== Fam171a2 Protein FAM171A2 in Mus musculus ==

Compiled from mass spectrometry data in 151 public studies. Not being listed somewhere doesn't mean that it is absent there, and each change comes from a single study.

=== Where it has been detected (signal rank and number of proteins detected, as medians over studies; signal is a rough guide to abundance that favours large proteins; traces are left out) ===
- hippocampal neurons — rank 1400 of 7300 (2 studies, 1300 to 1600)
- cortical neurons — rank 1500 of 4900 (7 studies, 370 to 3100)
- primary neurons — rank 2500 of 9200 (1 study)
- brain — rank 2000 of 5900 (31 studies, middle half 1900 to 3100)
- cortical neurons (Mus musculus with West Nile virus) — rank 1900 of 4800 (1 study)
- mixed forebrain culture — rank 1700 of 3300 (1 study)
- cerebral cortex — rank 2400 of 6300 (11 studies, middle half 2100 to 2900)
- nucleus accumbens — rank 2200 of 5400 (1 study)
- striatum — rank 2200 of 5100 (7 studies, 1000 to 3900)
- thalamus — rank 3000 of 8800 (1 study)
- cultured hippocampal neurons — rank 2200 of 4400 (1 study)
- embryonic cerebral cortex — rank 2600 of 6200 (2 studies, 2000 to 3200)
- cerebellum — rank 2800 of 6900 (3 studies, 2400 to 3600)
- corpus callosum — rank 2400 of 5100 (2 studies, 2400 to 2500)
- dentate gyrus — rank 2300 of 4700 (1 study)
- hypothalamus — rank 2700 of 6300 (5 studies, 780 to 3100)
- cortex — rank 2500 of 5400 (2 studies, 2100 to 3000)
- embryo head — rank 3100 of 7400 (1 study)
- frontal cortex — rank 2400 of 4200 (1 study)
- prefrontal cortex — rank 2700 of 5600 (4 studies, 1400 to 3400)
- hippocampus — rank 2500 of 4700 (30 studies, middle half 2100 to 2800)
- cortico-hippocampal neurons — rank 2400 of 3800 (1 study)
- olfactory bulb — rank 2500 of 3600 (1 study)
- retina — rank 3600 of 7300 (1 study)
- spermatogonia — rank 3100 of 4600 (1 study)
- skin fibroblasts — rank 3600 of 5400 (1 study)
- cardiac outflow tract — rank 4000 of 6200 (1 study)
- lung — rank 4900 of 8400 (3 studies, 4200 to 5200)
- liver — rank 5500 of 11000 (1 study)
- fibroblasts — rank 4900 of 7900 (1 study)
- podocytes — rank 4900 of 7400 (1 study)
- lung fibroblasts — rank 4900 of 7100 (1 study)
- kidney — rank 5400 of 8200 (3 studies, 3300 to 5900)
- embryonic fibroblasts — rank 5400 of 8200 (5 studies, 1900 to 5700)
- forebrain — rank 5300 of 7600 (1 study)
- kidney glomerulus — rank 6000 of 8800 (1 study)

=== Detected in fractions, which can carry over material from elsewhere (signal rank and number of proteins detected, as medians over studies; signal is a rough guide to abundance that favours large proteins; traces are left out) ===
- dermal microvascular endothelial cells, extracellular vesicles — rank 640 of 3300 (1 study)
- hippocampus, synaptic membranes — rank 650 of 2900 (1 study)
- prefrontal cortex, synaptic membranes — rank 700 of 3100 (1 study)
- brain, membranes — rank 870 of 4300 (2 studies, 870 to 880)
- frontal cortex, synaptosomes — rank 820 of 3100 (1 study)
- striatum synaptosomes, synaptosomes — rank 750 of 2500 (1 study)
- cortical neuron neurites, neurites — rank 1100 of 4500 (1 study)
- cerebral cortex, synaptoneurosomes — rank 1600 of 8600 (1 study)
- hippocampus, synaptosomes — rank 1800 of 6600 (2 studies, 1200 to 2400)
- cerebral cortex, synaptosomes — rank 2200 of 8100 (1 study)

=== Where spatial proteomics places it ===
- plasma membrane — cortical neurons

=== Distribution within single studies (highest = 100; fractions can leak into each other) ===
- brain 100, kidney 13, liver 10
- brain 100, liver 32, kidney 26
- brain 100, large intestine 18, stomach 15, lung 11, down to subcutaneous white adipose tissue 10
- dorsal spinal cord 100, sciatic nerve 10, dorsal root ganglion 3
- fractions of 4T1 cells: small extracellular vesicles 100, large extracellular vesicles 25, 2800 g pellet 22, blebbisomes 18, down to motile vesicles 15

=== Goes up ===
- isolated glomeruli from kidneys of mice | nephrin immunization vs PBS control | 2.3x (n=6)
- neocortex lysate of CD-1 mice | E15.5 vs E14 | 2.9x (n=3)
- neocortex lysate of CD-1 mice | P0 vs E17 | 1.7x (n=3)
- polysome fraction from neocortex of CD-1 mice | E17 vs E15.5 | 1.6x (n=3)

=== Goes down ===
- brain of C57BL/6J mice | 4 weeks vs 1 week of age | 1.9x (n=9)
- cranial motor neurons induced from mouse embryonic stem cells | cyclopiazonic acid (36 h) vs untreated | 1.5x (n=2)
- mouse embryonic fibroblast (MEF) cells | osmotic stress (sucrose 450 mosm/L, 24 h) vs control medium, both mock transfected | 2.9x (n=5)
- synaptic membrane fraction from striatum of mice | glutamatergic neuron-specific Fbxo7 knockout vs wild type | 1.7x (n=3)

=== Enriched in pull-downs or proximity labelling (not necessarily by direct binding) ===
- streptavidin pull-downs from brainstem of adult mice | TH-Cre;Rosa26-TurboID biotinylated-protein pull-down vs wild-type without TurboID | 2x (n=3)
- primary hippocampal neurons from wild-type neonatal mice cultured to DIV12, biotinylated by antibody-guided proximity labeling | anti-IgLON5 antibody-induced IgLON5 cluster proximity labeling vs control IgG labeling | 2.8x (n=4)
- immunoprecipitates from mouse hippocampus extract | anti-α1 IP vs anti-Gria2/3 control IP | 2.2x (n=4)
- streptavidin pull-downs of TurboID-biotinylated proteins from hippocampus-cortex of adult C57BL/6J mice expressing TurboID in neurons after 5 days of biotin in drinking water | BIN1 isoform 1-TurboID vs cytosolic TurboID proximity labeling | 2.7x (n=9)
- streptavidin pull-downs from biotin-labelled mouse IMCD3 cells | cilia-targeted BioID2 vs BioID2 alone, both wild type | 6.4x (n=6, technical repeats)
- streptavidin pull-downs from mouse IMCD3 cells expressing BioID2 fusion constructs | cilia-targeted BioID2 vs BioID2 alone, in Dlg1 knockout cells | 2.8x (n=6, technical repeats)

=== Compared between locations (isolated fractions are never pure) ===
- extracellular vesicles from mouse 4T1 breast cancer cells | MoVes vs small EVs | 5.9x lower (n=3)
- extracellular vesicles from mouse 4T1 breast cancer cells | MoVes vs large EVs | 1.9x lower (n=3)
- Mus musculus | brain capillary fraction vs whole brain lysate | 3.2x lower (n=4)
- Mus musculus synaptic membranes | cerebellum vs hippocampus, males | 2x lower (n=4)
- Mus musculus | dorsal spinal cord vs dorsal root ganglia | 31x higher (n=6)
- Mus musculus | kidney vs brain | 8.1x lower (n=2)
- Mus musculus | kidney vs brain | 3.9x lower (n=2)
- Mus musculus | liver vs brain | 10x lower (n=2)
- Mus musculus | liver vs brain | 3.2x lower (n=2)
- mouse neural stem cells | nucleus vs cytosol | 1.8x higher (n=4)

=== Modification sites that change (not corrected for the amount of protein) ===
- S360 phosphorylation (A2A699): hippocampus of adult male C57BL/6N mice | pilocarpine-induced status epilepticus vs mock treatment, both 4 h after, diazepam given to both | 1.8x higher (n=4)
- S423 phosphorylation (A2A699): ULK1/ULK2 double knockout mouse embryonic fibroblasts | HBSS starvation (1 h) vs fed DMEM, in ULK1-re-expressing cells | 2.7x lower (n=5)
- S445 phosphorylation (A2A699): ULK1/ULK2 double knockout mouse embryonic fibroblasts | HBSS starvation (1 h) vs fed DMEM, in ULK1-re-expressing cells | 1.7x higher (n=5)
- S445 phosphorylation (A2A699): mouse NMuMG mammary epithelial cells stably expressing the indicated construct | Fgfr2 lacking exon 18 vs full-length Fgfr2 | 1.6x lower (n=4)
- S475 phosphorylation (A2A699): cortex of 4-6 week-old mice | TrkC D240A;D242A knock-in vs wild type | 1.5x lower (n=4)
- S661 phosphorylation (A2A699): cortex of 4-6 week-old mice | TrkC D240A;D242A knock-in vs wild type | 1.4x higher (n=4)
- S785 phosphorylation (A2A699): mouse 3T3-L1 adipocytes differentiated in culture | antimycin A vs untreated, both insulin-stimulated | 1.6x higher (n=4)
- S785 phosphorylation (A2A699): hippocampus of adult male C57BL/6N mice | pilocarpine-induced status epilepticus vs mock treatment, both 4 h after, diazepam given to both | 1.3x lower (n=4)
- S785 phosphorylation (A2A699): quiescent primary lung fibroblasts from mice, grown to confluence in culture | 450 mOsm/l medium vs 350 mOsm/l control, both at 37 °C | 1.4x higher (n=2)
- T787 phosphorylation (A2A699): mouse 3T3-L1 adipocytes differentiated in culture | insulin (100 nM, 10 min) vs no insulin, in MPQ-treated cells | 3.8x lower (n=4)